## Glutaredoxin-1 (glrx-10), Caenorhabditis elegans

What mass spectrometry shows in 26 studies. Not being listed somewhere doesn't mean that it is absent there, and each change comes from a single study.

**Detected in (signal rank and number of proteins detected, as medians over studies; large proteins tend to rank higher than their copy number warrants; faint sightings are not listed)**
- whole organism — #560 of 4100 (6 studies, 320 to 3500)
- whole body — #640 of 4900 (6 studies, 340 to 750)
- embryo — #480 of 1900 (1 study)
- larva — #690 of 3300 (1 study)
- dauer larva — #690 of 3100 (1 study)
- whole animal — #900 of 4300 (3 studies, 440 to 1500)
- adult worm — #720 of 2100 (1 study)
- L4 larva — #710 of 1700 (1 study)
- gonad — #1200 of 2500 (1 study)
- whole worm — #920 of 1400 (1 study)
- intestine — #1100 of 2100 (1 study)
- young adult — #2700 of 4900 (3 studies, 460 to 2700)

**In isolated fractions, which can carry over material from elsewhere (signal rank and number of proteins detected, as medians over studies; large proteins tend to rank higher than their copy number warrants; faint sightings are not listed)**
- larva, soluble fraction — #160 of 790 (1 study)
- whole-animal lysate, soluble fraction — #620 of 4000 (1 study)

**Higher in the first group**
- adult day 5 vs adult day 1 — single whole adult Caenorhabditis elegans worms — 1.5× (n=11)
- daf-2(e1370) vs wild type, both at day 15 of adulthood — whole adult C. elegans worms — 16× (n=4)
- adult day 12 vs adult day 2, both control RNAi — whole adult Caenorhabditis elegans worms fed E. coli HT115 — 1.8× (n=5)

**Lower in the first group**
- added Sip1 vs no added chaperone — insoluble fraction of lysate from non-synchronized hsp-17 deletion Caenorhabditis elegans heated at 37 °C — 14× (n=4)
- day 15 vs day 1 of adulthood, wild type — whole adult C. elegans worms — 12× (n=4)